## Thymocyte nuclear protein 1 (THYN1) in Homo sapiens [Q9P016] (entries 1 to 257 of 772)

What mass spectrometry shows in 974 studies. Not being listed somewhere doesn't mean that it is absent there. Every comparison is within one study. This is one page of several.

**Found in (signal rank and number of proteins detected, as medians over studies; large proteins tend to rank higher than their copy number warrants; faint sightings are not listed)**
- VL-17A cells; #280 of 6100 (1 study)
- neurons; #460 of 5800 (1 study)
- B cells; #440 of 4900 (2 studies, 380 to 500)
- double-positive cells; #490 of 5800 (1 study)
- telencephalic organoids; #500 of 5900 (1 study)
- iPSC-derived neuronal cells; #610 of 7600 (1 study)
- medulloblastoma tumor; #680 of 8300 (1 study)
- T-ALL cells; #560 of 4800 (2 studies, 400 to 720)
- pancreatic neuroendocrine neoplasm; #710 of 7000 (1 study)
- diffuse intrinsic pontine glioma cells; #440 of 2600 (1 study)
- mobilized peripheral blood CD34+ cells; #820 of 8300 (1 study)
- KM12SM cells; #760 of 6700 (1 study)
- KM12L4a cells; #710 of 5600 (1 study)
- stem cell-derived islets; #650 of 4700 (1 study)
- naive T cells; #720 of 5400 (1 study)
- synovial membrane; #830 of 7000 (1 study)
- leukemic stem/progenitor cells; #900 of 7800 (1 study)
- SK-N-SH cells (Homo sapiens with Severe acute respiratory syndrome coronavirus 2); #700 of 4600 (1 study)
- T2 cells; #700 of 4700 (1 study)
- EBC-1 cells; #750 of 5000 (2 studies, 410 to 1100)
- CD4+CCR6+ T cells; #760 of 5000 (1 study)
- CD3+ T cells; #600 of 3100 (1 study)
- CD34+ hematopoietic stem/progenitor cells; #920 of 7000 (1 study)
- pericytes (Homo sapiens with Severe acute respiratory syndrome coronavirus 2); #890 of 6500 (1 study)
- pericytes (Homo sapiens with Human immunodeficiency virus 1 with Severe acute respiratory syndrome coronavirus 2); #900 of 6500 (1 study)
- ME-1 cells; #850 of 5800 (1 study)
- Jurkat cells; #860 of 5600 (19 studies, middle half 760 to 970)
- conventional CD4+ T cells; #630 of 3000 (1 study)
- regulatory T cells; #670 of 3100 (1 study)
- skin tumor; #1000 of 6500 (1 study)
- MOLT-4 cells; #940 of 5600 (2 studies, 830 to 1000)
- SW620 cells; #1000 of 6500 (5 studies, 590 to 1400)
- mesangial cells; #1000 of 6800 (1 study)
- peripheral blood leukocytes; #820 of 4100 (1 study)
- memory T cells; #950 of 5500 (1 study)
- KM12 cells; #960 of 5500 (2 studies, 460 to 1500)
- cerebral organoids; #1000 of 6100 (7 studies, 670 to 2600)
- differentiated neural progenitor cells; #1000 of 5900 (1 study)
- prostate tumor orthograft (Homo sapiens with Mus musculus); #720 of 3000 (1 study)
- kidney endothelial cells; #1200 of 8500 (1 study)
- iPSC-derived midbrain progenitor cells; #1100 of 6700 (1 study)
- OKF6/TERT1 cells; #870 of 4100 (1 study)
- iPSC-derived neural cells; #1200 of 8300 (1 study)
- SEM cells; #1200 of 8100 (1 study)
- lung endothelial cells; #1300 of 8500 (1 study)
- nasal mucosa; #870 of 4000 (1 study)
- tumor; #1100 of 6200 (1 study)
- B-ALL cells; #590 of 1800 (1 study)
- embryoid bodies; #1200 of 7200 (1 study)
- lung; #1300 of 8800 (3 studies, 1300 to 1400)
- KM12C cells; #1200 of 6800 (1 study)
- neural progenitor cells; #1100 of 6500 (4 studies, 570 to 1500)
- SW1463 cells; #1300 of 8600 (1 study)
- prostate cancer organoids; #1200 of 7100 (1 study)
- HLE-B3 cells; #980 of 4600 (1 study)
- choroid plexus organoids; #1100 of 6300 (1 study)
- testis; #1100 of 5700 (1 study)
- iPSC-derived dopaminergic neurons; #1400 of 8800 (1 study)
- pericytes; #1200 of 6500 (1 study)
- SW480 cells; #1200 of 6500 (9 studies, middle half 940 to 1500)
- HEL92.1.7 cells; #1200 of 5800 (1 study)
- thymus; #840 of 3100 (1 study)
- medulloblastoma; #1300 of 7700 (2 studies, 660 to 2000)
- induced regulatory T cells; #900 of 3500 (1 study)
- brain endothelial cells; #1400 of 8500 (1 study)
- LM2 cells; #1400 of 7400 (1 study)
- NB4 cells; #1100 of 4900 (2 studies, 700 to 1500)
- pelvis bone marrow; #1200 of 5500 (1 study)
- Capan-2 cells; #1100 of 4900 (1 study)
- H460 cells; #1300 of 6500 (1 study)
- HL-60 cells; #1200 of 5500 (4 studies, 1200 to 1900)
- NALM-6 cells; #1500 of 8100 (1 study)
- KG-1a cells; #1300 of 6000 (1 study)
- vertebra; #1300 of 5700 (1 study)
- pelvis; #1200 of 5400 (1 study)
- cardiac endothelial cells; #1600 of 8400 (1 study)
- embryonic stem cells; #1400 of 7100 (6 studies, 960 to 2000)
- CHME3 cells; #1000 of 3800 (1 study)
- iPSC-derived astrocytes (Homo sapiens with JC polyomavirus); #1500 of 7600 (1 study)
- pancreatic β-like cell spheroids; #840 of 2400 (1 study)
- pancreatic islets; #1300 of 5800 (2 studies, 1100 to 1500)
- SW480 and SW620 cells; #1100 of 3700 (1 study)
- OPM-2 cells; #1600 of 8100 (1 study)
- ovarian clear cell carcinoma cells; #1400 of 6100 (1 study)
- mammary epithelial and breast cancer cell lines; #1200 of 4300 (1 study)
- SK-N-BE(2) cells; #1400 of 6600 (2 studies, 1200 to 1700)
- bone marrow plasma cells; #1200 of 4900 (2 studies, 1100 to 1300)
- LOUCY cells; #1100 of 3600 (1 study)
- midbrain organoids; #1400 of 6300 (1 study)
- hESC-derived organoids; #1500 of 7200 (1 study)
- AML blasts; #1400 of 5800 (2 studies)
- chronic lymphocytic leukemia cells; #1100 of 3800 (3 studies, 1100 to 1300)
- JeKo-1 cells; #1300 of 5500 (1 study)
- articular chondrocytes; #1600 of 7200 (1 study)
- induced pluripotent stem cells; #1600 of 7300 (18 studies, middle half 1200 to 2000)
- low-grade serous ovarian carcinoma cell lines; #1400 of 5500 (1 study)
- SUP-T1 cells; #950 of 2700 (2 studies, 680 to 1200)
- neural stem cells; #1700 of 8400 (2 studies, 1500 to 1800)
- DAOY cells; #1400 of 5900 (2 studies, 990 to 1800)
- PEER cells; #1100 of 3400 (1 study)
- lymphoma cell lines; #1800 of 9100 (1 study)
- craniopharyngioma; #1100 of 3600 (1 study)
- Ramos cells; #1400 of 5500 (4 studies, 1200 to 1900)
- NB1 cells; #1700 of 8300 (2 studies, 990 to 2400)
- RD cells (Homo sapiens with Enterovirus A71); #960 of 2600 (1 study)
- SH-SY5Y cells; #1600 of 7500 (13 studies, middle half 1300 to 1800)
- pluripotent stem cell-derived neurons; #1200 of 4100 (1 study)
- NCI-H660 cells; #1900 of 9500 (1 study)
- LP-1 cells; #1700 of 8100 (1 study)
- pancreatic tumor; #1700 of 8200 (2 studies, 1300 to 2200)
- astrocytes (Homo sapiens with Human immunodeficiency virus 1 with Severe acute respiratory syndrome coronavirus 2); #1400 of 5600 (1 study)
- 22Rv1 cells; #1400 of 5100 (8 studies, middle half 1300 to 1500)
- AMO-1 cells; #1200 of 3900 (2 studies, 860 to 1600)
- PLB-985 cells; #1500 of 5900 (1 study)
- Merkel cell carcinoma xenograft tumor (Homo sapiens with Mus musculus); #2000 of 11000 (1 study)
- osteosarcoma cells; #1700 of 7100 (1 study)
- HaCaT cells (Homo sapiens with Human alphaherpesvirus 1); #1500 of 5800 (1 study)
- H9 embryonic stem cells; #1300 of 4600 (1 study)
- HFFF2 cells; #1600 of 6700 (1 study)
- LNCaP AI cells; #1600 of 6700 (1 study)
- Caco-2 cells (Homo sapiens with Severe acute respiratory syndrome coronavirus 2); #1400 of 5100 (4 studies, 1300 to 1600)
- colon organoids; #1700 of 7500 (1 study)
- umbilical cord blood; #930 of 2200 (1 study)
- liver endothelial cells; #1800 of 8400 (1 study)
- air-liquid interface bronchial epithelial cultures (Homo sapiens with Rhinovirus C); #880 of 1900 (1 study)
- HK-2 cells (Homo sapiens with Severe acute respiratory syndrome coronavirus 2); #1300 of 4300 (1 study)
- HaCaT cells; #1500 of 5800 (5 studies, 1500 to 3000)
- T47D cells; #1400 of 4800 (7 studies, 1100 to 2500)
- iPSC-derived midbrain dopaminergic neurons; #1700 of 6800 (2 studies, 670 to 2600)
- RC-K8 cells; #1800 of 7800 (1 study)
- neutrophils; #1100 of 3000 (5 studies, 440 to 1500)
- acute myeloid leukemia cells; #1300 of 4300 (1 study)
- TEX cells; #1700 of 6800 (1 study)
- HFFF-TERT fibroblasts; #1700 of 6900 (2 studies)
- cartilage chondrocytes; #1100 of 3100 (1 study)
- DKFZ-BT66 cells; #1500 of 5700 (1 study)
- MD55A3 cells; #1800 of 7700 (1 study)
- gastric cancer cell lines; #1800 of 7500 (1 study)
- ARPE-19 cells; #1700 of 6600 (2 studies, 1300 to 2000)
- VCaP cells; #1600 of 6300 (2 studies, 1600 to 1700)
- pancreatic duct-like organoids; #1500 of 5200 (2 studies, 980 to 2000)
- peripheral blood mononuclear cells; #1600 of 5900 (5 studies, 1000 to 2100)
- MOLT-16 cells; #1200 of 3400 (1 study)
- HCC1937 cells; #1300 of 4100 (1 study)
- GSC456 glioblastoma stem cells; #1700 of 7000 (1 study)
- iPSC-derived neurons; #1700 of 6800 (6 studies, 1300 to 3800)
- retinal pigment epithelium; #1800 of 7100 (1 study)
- blood neutrophils; #1300 of 3800 (9 studies, middle half 880 to 1400)
- MKL-1 cells (Homo sapiens with Merkel cell polyomavirus); #1300 of 3900 (1 study)
- iPSC-derived podocytes; #1200 of 3400 (1 study)
- peripheral blood leukemia cells; #1600 of 5600 (3 studies, 1300 to 1600)
- kidney cortex; #1700 of 6200 (1 study)
- HPAF-II cells; #1500 of 4900 (1 study)
- pancreatic stellate cells; #680 of 1000 (1 study)
- T cells; #1300 of 3700 (7 studies, 350 to 2600)
- kidney tubular epithelial cells; #2000 of 9200 (1 study)
- giant cell tumor of bone cells; #1800 of 7000 (1 study)
- iPSC-derived cardiac cells; #1800 of 6800 (1 study)
- PC-3 cells; #1700 of 6400 (9 studies, middle half 1600 to 2100)
- K562 cells; #1700 of 6200 (20 studies, middle half 1400 to 2100)
- RPMI-8226 cells; #1700 of 6200 (2 studies, 1200 to 2100)
- HFFF-TERT fibroblasts (Homo sapiens with Human betaherpesvirus 5); #1800 of 7000 (2 studies, 1700 to 1900)
- endothelial colony forming cells; #2000 of 8300 (1 study)
- nasal epithelium ALI culture; #1400 of 4300 (1 study)
- peripheral blood AML blasts; #1600 of 5500 (1 study)
- KBM-7 cells; #1900 of 7500 (1 study)
- BT-549 cells; #1800 of 7000 (3 studies, 1800 to 2900)
- HPB-ALL cells; #1200 of 3200 (1 study)
- activated CD4+ T cells; #1300 of 3400 (1 study)
- Caco-2 cells; #1600 of 5200 (5 studies, 550 to 1700)
- bone marrow; #1400 of 3800 (2 studies, 1200 to 1500)
- glioma stem cells; #2000 of 8500 (2 studies, 1000 to 3000)
- HFFF-TERT fibroblasts (Homo sapiens with Vaccinia virus); #1800 of 6900 (2 studies)
- PANC-1 and stellate cell co-culture; #1000 of 2200 (1 study)
- prostate; #1500 of 4700 (2 studies, 880 to 2100)
- skin-derived mast cells; #1400 of 4100 (1 study)
- blood outgrowth endothelial cells; #2000 of 8300 (1 study)
- iPSC-derived cardioids; #1500 of 4600 (1 study)
- CD4+ T cells; #1600 of 5200 (4 studies, 650 to 2100)
- aortic endothelial cells; #1700 of 6100 (2 studies, 1400 to 2000)
- nasal epithelium ALI culture (Homo sapiens with Severe acute respiratory syndrome coronavirus 2); #1500 of 4300 (1 study)
- CD8+ CAR-T cells; #1800 of 6400 (1 study)
- CD34+ bone marrow cells; #1400 of 4100 (1 study)
- RKO cells; #1700 of 5900 (7 studies, 1200 to 3100)
- induced neurons; #1800 of 6700 (4 studies, 1300 to 2100)
- P12-ICHIKAWA cells; #1300 of 3300 (1 study)
- blood serum; #820 of 1300 (1 study)
- astrocytes (Homo sapiens with Severe acute respiratory syndrome coronavirus 2); #1700 of 5600 (1 study)
- MM6 cells; #1700 of 5900 (1 study)
- SET-2 cells; #1800 of 5900 (1 study)
- thyroid gland; #1500 of 4100 (2 studies, 1100 to 1800)
- CD8+ T cells; #1100 of 2400 (2 studies, 990 to 1200)
- iPSC-derived microglia; #1800 of 6500 (3 studies, 1600 to 1900)
- low-density neutrophils; #1300 of 3100 (1 study)
- Ewing sarcoma xenograft tumors (Homo sapiens with Mus musculus); #1700 of 5600 (1 study)
- uterine fluid; #1100 of 2400 (1 study)
- CCRF-CEM cells; #1400 of 3600 (1 study)
- iPSC-derived endothelial cells; #1900 of 6700 (1 study)
- GP2d cells; #1800 of 6200 (1 study)
- primary hepatocytes; #1700 of 5400 (2 studies, 1500 to 1900)
- ALL-SIL cells; #1300 of 3300 (1 study)
- iPSC-derived myoblasts; #1800 of 5700 (1 study)
- differentiated SH-SY5Y cells; #860 of 1300 (1 study)
- iPSC-derived cardiomyocytes; #1900 of 6100 (4 studies, 1200 to 3300)
- HT-29 cells; #2000 of 7100 (6 studies, 840 to 2900)
- neural stem cell spheroids; #1200 of 2600 (1 study)
- H441 cells; #2100 of 7600 (3 studies, 1600 to 2100)
- LNCaP cells; #1900 of 6100 (6 studies, 730 to 2600)
- HD-MB03 cells; #1600 of 4300 (2 studies, 780 to 2400)
- HPNE cells; #1700 of 4900 (1 study)
- MM.1S cells; #1800 of 5600 (8 studies, middle half 1400 to 2300)
- MOLM-13 cells; #2100 of 7600 (2 studies, 1900 to 2300)
- ovary; #1400 of 3600 (2 studies, 1400 to 1500)
- cortical organoids; #1700 of 4900 (4 studies, 970 to 2400)
- skull bone marrow; #1600 of 4300 (1 study)
- patient-derived glioblastoma cells; #1500 of 4100 (1 study)
- thoracic aorta; #2000 of 6800 (1 study)
- mesenchymal stem cells; #2000 of 6900 (2 studies, 1700 to 2400)
- TIG-3 cells; #2000 of 6700 (1 study)
- OCI-Ly1 cells; #2200 of 7900 (1 study)
- Mono-Mac-6 cells; #1900 of 6000 (1 study)
- stratum corneum; #1500 of 3500 (1 study)
- LUHMES cells; #1700 of 4700 (2 studies, 1300 to 2100)
- cultured adipocytes; #1900 of 6000 (1 study)
- HEK293T cells (Homo sapiens with Severe acute respiratory syndrome coronavirus 2); #1800 of 5200 (1 study)
- liver metastasis; #2100 of 7000 (1 study)
- soleus muscle; #1900 of 5800 (1 study)
- HSB-2 cells; #1400 of 3300 (1 study)
- pancreas; #2000 of 6200 (3 studies, 880 to 2200)
- H1792 cells; #1300 of 2900 (1 study)
- Kasumi-1 cells; #1700 of 4500 (3 studies, 1100 to 2000)
- CD4+ CAR-T cells; #1800 of 5100 (1 study)
- KARPAS-45 cells; #1400 of 3400 (1 study)
- AML cells; #1900 of 5800 (4 studies, 770 to 3000)
- PNT1A cells; #1800 of 5300 (1 study)
- BEAS-2B cells; #1800 of 5100 (2 studies, 1400 to 2200)
- LS180 cells; #2600 of 11000 (1 study)
- SK-MEL-147 cells; #2200 of 8000 (1 study)
- SIG-M5 cells; #1900 of 5800 (1 study)
- pleura; #1900 of 5500 (1 study)
- LS1034 cells; #2200 of 7900 (1 study)
- HUVEC; #2000 of 6500 (5 studies, 1400 to 2300)
- HPAC cells; #2000 of 6100 (1 study)
- MEG-01 cells; #2200 of 7300 (2 studies, 1800 to 2600)
- brainstem organoids; #1400 of 3000 (1 study)
- SK-N-BE(2) cells (Homo sapiens with Human alphaherpesvirus 3); #1900 of 5600 (1 study)
- ChiPS4 cells; #1600 of 3900 (1 study)
- DKFZ-BT40 cells; #1900 of 5600 (1 study)
- KMS-34 cells; #1700 of 4700 (1 study)
- vertebra bone marrow; #1900 of 5400 (1 study)
- HFFF2 cells (Homo sapiens with Human betaherpesvirus 5); #2100 of 6800 (1 study)
- skin mast cells; #1400 of 2900 (1 study)
- A375 cells; #2000 of 6000 (13 studies, middle half 1600 to 2100)
- ReN-derived astrocytes; #1200 of 2300 (1 study)
- Burkitt lymphoma tumor; #1800 of 4900 (1 study)
- fibroblasts (Homo sapiens with Murine respirovirus); #2200 of 7300 (1 study)
- lentoid bodies; #2400 of 8700 (1 study)